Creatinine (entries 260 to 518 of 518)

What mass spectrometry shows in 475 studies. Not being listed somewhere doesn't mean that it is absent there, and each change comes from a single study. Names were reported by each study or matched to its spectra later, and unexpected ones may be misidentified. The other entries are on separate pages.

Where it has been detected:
• feces (Mus musculus with Bacteroides thetaiotaomicron) | 1 study
• feces (Mus musculus with Anaerostipes sp.) | 1 study
• feces (Mus musculus with Citrobacter portucalensis) | 1 study
• blood serum (Mus musculus with Bacteroides thetaiotaomicron with Collinsella aerofaciens with Eubacterium rectale with Parabacteroides distasonis with Edwardsiella tarda) | 1 study
• blood serum (Mus musculus with Bacteroides thetaiotaomicron with Collinsella aerofaciens with Eubacterium rectale with Parabacteroides distasonis with Edwardsiella tarda with Clostridium sporogenes) | 1 study
• blood serum (Mus musculus with Bacteroides thetaiotaomicron) | 1 study
• blood serum (Mus musculus with Clostridium sporogenes) | 1 study
• blood serum (Mus musculus with Anaerostipes sp.) | 1 study
• blood serum (Mus musculus with Citrobacter portucalensis) | 1 study
• urine (Mus musculus with Bacteroides thetaiotaomicron with Collinsella aerofaciens with Eubacterium rectale with Parabacteroides distasonis with Edwardsiella tarda) | 1 study
• urine (Mus musculus with Bacteroides thetaiotaomicron with Collinsella aerofaciens with Eubacterium rectale with Parabacteroides distasonis with Edwardsiella tarda with Clostridium sporogenes) | 1 study
• urine (Mus musculus with Bacteroides thetaiotaomicron) | 1 study
• urine (Mus musculus with Clostridium sporogenes) | 1 study
• urine (Mus musculus with Anaerostipes sp.) | 1 study
• urine (Mus musculus with Citrobacter portucalensis) | 1 study
• blood plasma (Mus musculus with Plasmodium chabaudi) | 1 study
• podocytes (Mus musculus) | 1 study
• medulla (Mus musculus) | 1 study
• midbrain (Mus musculus) | 1 study
• olfactory bulb (Mus musculus) | 1 study
• pons (Mus musculus) | 1 study
• thalamus (Mus musculus) | 1 study
• basal ganglia (Mus musculus) | 1 study
• macrophages (Mus musculus with Homo sapiens) | 1 study
• peritoneal macrophages (Mus musculus) | 1 study
• red blood cells (Mus musculus) | 1 study
• duodenum (Mus musculus) | 1 study
• skeletal muscle (tibialis anterior) (Mus musculus) | 1 study
• skeletal muscle (upper arm) (Mus musculus) | 1 study
• cecum (Mus musculus with Escherichia coli) | 1 study
• hematopoietic stem and progenitor cells (Mus musculus) | 1 study
• tumor-infiltrating neutrophils (Mus musculus) | 1 study
• cecum (Mus musculus with microbial community) | 1 study
• intestinal epithelial cells (Mus musculus) | 1 study
• Fh1fl/fl cells (Mus musculus) | 1 study
• Fh1-/- cells (Mus musculus) | 1 study
• kidney epithelial cells (Mus musculus) | 1 study
• heart ventricle (Mus musculus) | 1 study
• subcutaneous adipose tissue (Mus musculus) | 1 study
• mesenchymal stem cells (Mus musculus) | 1 study
• spleen B cells (Mus musculus) | 1 study
• hypothalamus neurons (Mus musculus) | 1 study
• tumor-associated myeloid cells (Mus musculus) | 1 study
• blood CD8+ T cells (Mus musculus) | 1 study
• cecal contents (Mus musculus with Eggerthella lenta) | 1 study
• large intestine contents (Mus musculus) | 1 study
• large intestine contents (Mus musculus with Eggerthella lenta) | 1 study
• small intestine contents (Mus musculus with Eggerthella lenta) | 1 study
• dorsal vagal complex (Mus musculus) | 1 study
• choroid plexus (Mus musculus) | 1 study
• spleen macrophages (Mus musculus) | 1 study
• liver macrophages (Mus musculus) | 1 study
• dorsal root ganglion (Mus musculus) | 1 study
• cultured kidney cells (Mus musculus) | 1 study
• fetal brain (Mus musculus) | 1 study
• fetal heart (Mus musculus) | 1 study
• fetal liver (Mus musculus) | 1 study
• placenta (Mus musculus) | 1 study
• colon contents (Mus musculus) | 1 study
• HY19636 cells (Mus musculus) | 1 study
• erythroid progenitor cells (Mus musculus) | 1 study
• MEL cells (Mus musculus) | 1 study
• brainstem (Mus musculus) | 1 study
• small intestine (Mus musculus) | 1 study
• embryonic cerebrospinal fluid (Mus musculus) | 1 study
• colon mucosa (Mus musculus) | 1 study
• extraocular muscle (Mus musculus) | 1 study
• CAR-T cells (Mus musculus) | 1 study
• CD8 CAR-T cells (Mus musculus) | 1 study
• bladder (Mus musculus) | 1 study
• pancreas (Mus musculus) | 1 study
• tongue (Mus musculus) | 1 study
• stomach contents (Mus musculus) | 1 study
• proximal small intestine contents (Mus musculus) | 1 study
• mid small intestine contents (Mus musculus) | 1 study
• distal small intestine contents (Mus musculus) | 1 study
• amygdala (Mus musculus) | 1 study
• bronchoalveolar lavage fluid (Mus musculus) | 1 study
• bone marrow-derived macrophages (Mus musculus with Escherichia coli) | 1 study
• Pfa1 cells (Mus musculus) | 1 study
• extensor digitorum longus muscle (Mus musculus) | 1 study
• soleus muscle (Mus musculus) | 1 study
• lung tumor-derived cell lines (Mus musculus) | 1 study
• 3T3-L1 cells (Mus musculus) | 1 study
• natural killer cells (Mus musculus) | 1 study
• astrocytes (Mus musculus) | 1 study
• portal vein plasma (Mus musculus) | 1 study
• small cell lung cancer cells (Mus musculus) | 1 study
• T cells (Mus musculus) | 1 study
• splenic Tfh cells (Mus musculus) | 1 study
• blood serum (Oncorhynchus mykiss) | 1 study
• skeletal muscle (Oryctolagus cuniculus) | 1 study
• rumen fluid (Ovis aries) | 1 study
• infected red blood cells (Plasmodium falciparum with Homo sapiens) | 1 study
• duodenum (Rattus norvegicus) | 1 study
• ileum (Rattus norvegicus) | 1 study
• amniotic fluid (Rattus norvegicus) | 1 study
• retina (Rattus norvegicus) | 1 study
• cecum (Rattus norvegicus) | 1 study
• esophageal epithelium (Rattus norvegicus) | 1 study
• cortex (Rattus norvegicus) | 1 study
• gastrocnemius muscle (Rattus norvegicus) | 1 study
• skeletal muscle (vastus lateralis) (Rattus norvegicus) | 1 study
• kidney (Rattus norvegicus) | 1 study
• adrenal gland (Rattus norvegicus) | 1 study
• colon (Rattus norvegicus) | 1 study
• spleen (Rattus norvegicus) | 1 study
• ovary (Rattus norvegicus) | 1 study
• small intestine (Rattus norvegicus) | 1 study
• brown adipose tissue (Rattus norvegicus) | 1 study
• white adipose tissue (Rattus norvegicus) | 1 study
• vena cava (Rattus norvegicus) | 1 study
• cerebrospinal fluid (Rattus norvegicus) | 1 study
• cerebral cortex (Rattus norvegicus) | 1 study
• INS-1 832/13 cells (Rattus norvegicus) | 1 study
• cultured cells (Saccharomyces cerevisiae) | 1 study
• feces (Sus scrofa) | 1 study
• feces (Sus scrofa with Escherichia coli) | 1 study
• skeletal muscle (Sus scrofa) | 1 study
• tachyzoites (Toxoplasma gondii) | 1 study
• bradyzoite tissue cysts (Toxoplasma gondii) | 1 study
• cultured cells (Trypanosoma brucei brucei) | 1 study
• cultured cells (Veillonella parvula) | 1 study
• tadpole (Xenopus tropicalis) | 1 study
• whole tadpole (Xenopus tropicalis) | 1 study
• gut (microbial community with Mus musculus) | 1 study
• small intestine contents (microbial community with Mus musculus) | 1 study
• stromatolite mat (microbial community) | 1 study
• feces (microbial community with Canis lupus familiaris) | 1 study
• small intestine lumen (microbial community with Homo sapiens) | 1 study
• stool (microbial community with Homo sapiens) | 1 study
• lake water column (microbial community) | 1 study

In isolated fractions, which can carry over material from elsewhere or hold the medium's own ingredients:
• culture medium (Mus musculus) | 3 studies
• culture medium (Homo sapiens) | 2 studies
• cultured cells, culture medium (Acutalibacter muris) | 1 study
• cultured cells, culture medium (Akkermansia muciniphila) | 1 study
• cultured cells, culture medium (Bacteroides caecimuris) | 1 study
• cultured cells, culture medium (Bifidobacterium animalis) | 1 study
• cultured cells, culture medium (Blautia coccoides) | 1 study
• cultured cells, culture medium (Clostridium innocuum) | 1 study
• cultured cells, culture medium (Eggerthella lenta) | 1 study
• cultured cells, culture medium (Enterocloster clostridioformis) | 1 study
• cultured cells, culture medium (Enterococcus faecalis) | 1 study
• cultured cells, ethyl acetate extract of culture broth (Escherichia coli) | 1 study
• cultured cells, culture medium (Flavonifractor plautii) | 1 study
• BeWo cells, culture medium (Homo sapiens) | 1 study
• breast milk, fat fraction (Homo sapiens) | 1 study
• breast milk, skim fraction (Homo sapiens) | 1 study
• endometrial mesenchymal stem cells, culture medium (Homo sapiens) | 1 study
• HT-29 cells, culture medium (Homo sapiens) | 1 study
• Caco-2 cells, culture medium (Homo sapiens) | 1 study
• cardiac fibroblasts, culture medium (Homo sapiens) | 1 study
• CAR-T cells, culture medium (Homo sapiens) | 1 study
• erythrocyte culture medium, culture medium (Homo sapiens) | 1 study
• erythrocyte culture medium, culture medium (Homo sapiens with Babesia divergens) | 1 study
• neural progenitor cells, culture medium (Homo sapiens) | 1 study
• cultured cells, culture medium (Limosilactobacillus reuteri) | 1 study
• cultured cells, culture medium (Muribaculum intestinale) | 1 study
• skeletal muscle, mitochondrial matrix (Mus musculus) | 1 study
• skeletal muscle, extramitochondrial buffer (Mus musculus) | 1 study
• skeletal muscle, mitochondria (Mus musculus) | 1 study
• heart interstitial fluid, interstitial fluid (Mus musculus) | 1 study
• kidney interstitial fluid, interstitial fluid (Mus musculus) | 1 study
• liver interstitial fluid, interstitial fluid (Mus musculus) | 1 study
• lung interstitial fluid, interstitial fluid (Mus musculus) | 1 study
• mesenchymal stem cells, cytosol (Mus musculus) | 1 study
• mesenchymal stem cells, mitochondria (Mus musculus) | 1 study
• HEC-1-A cells, culture medium (Streptococcus pyogenes with Homo sapiens) | 1 study
• cultured cells, culture medium (Turicimonas muris) | 1 study
• cultured cells, culture medium (Veillonella parvula) | 1 study
• reactor water, culture medium (microbial community) | 1 study

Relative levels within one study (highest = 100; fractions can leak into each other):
• Canis lupus familiaris: duodenum 100, ileum 31, rectum 4, colon 2
• Mus musculus: kidney interstitial fluid interstitial fluid 100, heart interstitial fluid interstitial fluid 48, lung interstitial fluid interstitial fluid 41, liver interstitial fluid interstitial fluid 31

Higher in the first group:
• human EDTA blood plasma | necrotizing soft-tissue infection vs non-infected controls | 1.8-fold (n=24)
• blood plasma of adult humans | lung adenocarcinoma vs healthy controls | 2.1-fold (n=31)
• blood plasma of adult humans | lung squamous cell carcinoma vs healthy controls | 1.7-fold (n=31)
• serum of 15-month-old male mice | 16 h fast vs fed, wild type | 2.5-fold (n=6)
• serum of adult male mice | 24 h fasted vs fed, both saline-treated | 3.7-fold (n=4)
• mouse bone marrow-derived macrophages | LPS (24 h) vs untreated, in Nos2 knockout | 1.9-fold (n=5)
• cecal contents of adult C57BL/6 mice | streptomycin treatment vs untreated | 38-fold (n=4)
• cecal contents of C57BL/6J mice | metronidazole vs placebo, both on high-fat diet | 40-fold (n=4)
• cecal contents of C57BL/6J mice | vancomycin vs placebo, both on high-fat diet | 34-fold (n=4)
• cecal contents of C57BL/6 mice | DSS colitis (1.5% DSS for 5 days) vs control | 7.7-fold (n=5)
• cecal contents of adult male Swiss Webster mice | Clostridium sporogenes mono-colonization vs germ-free | 1.6-fold (n=4)
• cecal contents of adult male Swiss Webster mice | six-member bacterial community vs germ-free | 1.8-fold (n=9)
• luminal contents of the cecum of C57BL/6 mice | amoxicillin vs vehicle | 140-fold (n=6)
• cecal contents of germ-free BALB/c mice | fiber-rich vs fiber-free diet, both germ-free | 9.4-fold (n=4)
• cecal contents of BALB/c mice colonized with a 14-member synthetic human gut microbiota | fiber-rich vs fiber-free diet, both colonized with 14SM | 7.8-fold (n=4)
• cecum tissue of 8-week-old female C57BL/6J mice | ampicillin vs vehicle, both with mock gavage | 2.5-fold (n=5)
• luminal contents of the colon of C57BL/6 mice | amoxicillin vs vehicle | 63-fold (n=5)
• luminal contents of the distal small intestine of C57BL/6 mice | amoxicillin vs vehicle | 7-fold (n=6)
• dorsal vagal complex of mice | decapitation and cryopreservation vs focused microwave fixation | 2.3-fold (n=3)
• human stool samples | Crohn's disease vs non-IBD controls | 9.8-fold (n=56)
• feces of adult male Swiss Webster mice | six-member bacterial community vs germ-free | 1.9-fold (n=3)
• feces of adult male Swiss Webster mice | Clostridium sporogenes mono-colonization vs germ-free | 1.6-fold (n=4)
• feces of female C57BL/6J mice bearing subcutaneous tumors | high-cellulose purified diet vs low-fiber purified diet, both with anti-PD-1 | 10-fold (n=6)
• heart tissue of FVB/N mice | sorafenib (30 mg/kg, two weeks) vs vehicle | 1.8-fold (n=10)
• iPSC-derived forebrain excitatory neurons differentiated in culture for 4 weeks | Fragile X syndrome vs CRISPR-corrected isogenic control | 2.9-fold (n=5)
• human K562 cells cultured in RPMI | 100 nM folic acid vs 2,000 nM folic acid (6 days) | 1.7-fold (n=4)
• kidney of male C57BL/6NCrl mice | 24-month-old vs 3-month-old | 1.6-fold (n=7)
• liver of adult male C57BL/6J mice | CDAHFD for 4 weeks vs standard chow diet | 2.2-fold (n=6)
• liver of adult male C57BL/6J mice | CDAHFD for 8 weeks vs standard chow diet | 3.9-fold (n=6)
• liver of adult male C57BL/6J mice | CDAHFD for 12 weeks vs standard chow diet | 4-fold (n=6)
• liver of adult male C57BL/6J mice | CSF1-Fc vs saline, both fed | 1.7-fold (n=4)
• liver of adult male C57BL/6J mice | CSF1-Fc vs saline, both after 24 h fast | 2.5-fold (n=4)
• lung of adult male C57BL/6 mice | ischemic acute kidney injury (4 h) vs sham surgery (4 h) | 2.1-fold (n=10)
• lung of adult male C57BL/6 mice | ischemic acute kidney injury (24 h) vs sham surgery (24 h) | 4.9-fold (n=10)
• lung of adult male C57BL/6 mice | ischemic acute kidney injury (7 days) vs sham surgery (7 days) | 1.9-fold (n=6)
• lungs of adult female C57BL/6 mice | hyperoxia (>95% O2) vs room air, saline-treated | 2.6-fold (n=3)
• lungs of adult female C3H/HeN mice | hyperoxia (>95% O2) vs room air, saline-treated | 2-fold (n=3)
• human MiaPaCa-2 pancreatic cancer cells | adaptation to 25 uM cystine for 4 weeks vs control | 1.7-fold (n=3)
• extramitochondrial buffer of isolated skeletal muscle mitochondria from adult male mice | 20 min vs 0 min incubation with 9.6 uM palmitic acid | 2.7-fold (n=6)

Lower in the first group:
• human A549 lung cancer cells with doxycycline-inducible NRF2 shRNA and shRNA-resistant full-length NRF2 | doxycycline (endogenous NRF2 knockdown, full-length NRF2 rescue) vs no doxycycline | 1.6-fold (n=4)
• blood plasma of non-obese diabetic (NOD) mice | type 1 diabetes (hyperglycemic) vs non-diabetic | 2.4-fold (n=30)
• blood plasma of adult male C57BL/6J mice | high-fat diet vs normal chow | 1.9-fold (n=6)
• serum of adult mice | chronic 1% CCl4 vs olive oil control | 1.6-fold (n=6)
• serum of adult mice | chronic 5% CCl4 vs olive oil control | 1.7-fold (n=6)
• serum of adult mice | chronic 10% CCl4 vs olive oil control | 1.5-fold (n=6)
• serum of adult mice | acute 5% CCl4 (single dose) vs olive oil control | 1.8-fold (n=6)
• serum of adult male C57BL/6 mice | chronic Toxoplasma gondii infection (7 weeks) vs uninfected | 1.9-fold (n=8)
• anterior midshaft tibial cortical bone of human female body donors | skeletonised bone after 219-872 days outdoors vs fresh bone before placement | 19-fold (n=4)
• bone marrow-derived macrophages from mice, cultured with L929-conditioned medium | LPS priming and ATP stimulation vs untreated | 3.7-fold (n=4)
• bone marrow-derived macrophages from mice | killed Citrobacter rodentium (4 h) vs untreated | 3.4-fold (n=4)
• human iPSC-derived brain organoids | PTEN, TP53, CDKN2A and CDKN2B knockout vs wild type, both 1 month old | 2.2-fold (n=5)
• cecal content of cefoperazone-treated adult C57BL/6 mice | 30 h after C. difficile challenge vs before challenge | 4.2-fold (n=7)
• cecal contents of adult male Swiss Webster mice | conventional microbiota vs germ-free | 10-fold (n=3)
• colon tissue of adult Acod1-/- C57BL/6 mice | Citrobacter rodentium infection vs untreated, in Acod1-/- mice | 2-fold (n=5)
• cultured bloodstream-form Trypanosoma brucei brucei strain 427 cells | MIPS15 (1 µM, 5 h) vs DMSO | 2.1-fold (n=4)
• feces of germ-free C57BL/6 mice | Bacteroides acidifaciens colonization vs germ-free | 2.7-fold (n=4)
• feces of germ-free C57BL/6 mice | Escherichia coli colonization vs germ-free | 3.1-fold (n=3)
• feces of adult male Swiss Webster mice | conventional microbiota vs germ-free | 13-fold (n=3)
• stool of mice | 11 Gy irradiation vs not irradiated, both after iron dextran infusion | 2.5-fold (n=4)
• feces of adult male C57BL/6 mice | Altered Schaedler flora colonization vs germ-free | 1.6-fold (n=6)
• feces of adult male C57BL/6 mice | specific pathogen free microbiota vs germ-free | 5.9-fold (n=6)
• cultured human fibroblasts from patients | 5 days low serum vs standard culture, patient fibroblasts | 11-fold (n=7)
• cultured human fibroblasts from patients | 5 days low serum vs standard culture, control fibroblasts | 12-fold (n=7)
• human HCT-116 colorectal cancer cells, aqueous-phase metabolite extract | anoxia (0.1% O2) vs normoxia (21% O2) | 1.8-fold (n=10)
• hearts of Sprague-Dawley rats, ex vivo perfused | ischemia-reperfusion injury vs no injury, in sedentary rats | 1.8-fold (n=10)
• hearts of Sprague-Dawley rats, ex vivo perfused | ischemia-reperfusion injury vs no injury, in exercise-trained rats | 1.8-fold (n=8)
• heart tissue of mice | CHCHD10 S55L mutant vs wild type at 125 days | 1.6-fold (n=6)
• heart of symptomatic mice | CHCHD10 S59L/+ knock-in vs wild type | 1.5-fold (n=12)
• heart tissue of mice from the R92W-TnT hypertrophic cardiomyopathy model line | R92W-TnT hypertrophic cardiomyopathy mutant vs control | 1.5-fold (n=8)
• human HEK293 cells grown in DMEM with 10% dialyzed FBS | 20 mM N-methyl-arginine vs PBS vehicle, in sgTomato control cells | 2.6-fold (n=3)
• whole 5 dpf zebrafish larvae (pools of 10) | CID661578 (10 µM, 24 h) vs DMSO | 1.9-fold (n=6)
• human MDA-MB-231 breast cancer cells | radioresistant vs parental cells | 4-fold (n=5)
• bone marrow mesenchymal stem cells from mouse, commercially obtained, cultured | hypoxia vs normoxia | 2-fold (n=4)
• mitochondrial fraction of mouse bone marrow mesenchymal stem cells, cultured | hypoxia vs normoxia | 2.4-fold (n=4)
• mitochondria isolated from skeletal muscle of female C57BL/6J mice, incubated in vitro with substrates | 20 min vs 0 min of incubation with 2.4 µM palmitic acid | 6.1-fold (n=5)
• mitochondria isolated from skeletal muscle of female C57BL/6J mice, incubated in vitro with substrates | 20 min vs 0 min of incubation with 9.6 µM palmitic acid | 6.2-fold (n=5)
• urine of adult male Swiss Webster mice | conventional microbiota vs germ-free | 1.7-fold (n=3)
• urine of patients with lung cancer | 2 weeks before death vs more than 12 weeks before death | 1.9-fold (n=18)
• uterine fluid of Holstein dairy cows | cows with metritis vs matched cows without metritis, on the day of metritis diagnosis | 4-fold (n=52)

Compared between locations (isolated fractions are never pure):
• intestinal contents of healthy adult dogs | colon vs ileum | 6.2-fold lower (n=6)
• intestinal contents of healthy adult dogs | ileum vs duodenum | 3.7-fold lower (n=6)
• Mus musculus | kidney vs liver | 2.5-fold higher (n=3)
• Mus musculus | kidney vs liver | 2.4-fold higher (n=3)
• Mus musculus interstitial fluid | kidney vs heart interstitial fluid | 1.6-fold higher (n=8)
• Mus musculus | liver vs kidney | 2.8-fold lower (n=3)
• Mus musculus interstitial fluid | liver vs heart interstitial fluid | 2.3-fold lower (n=8)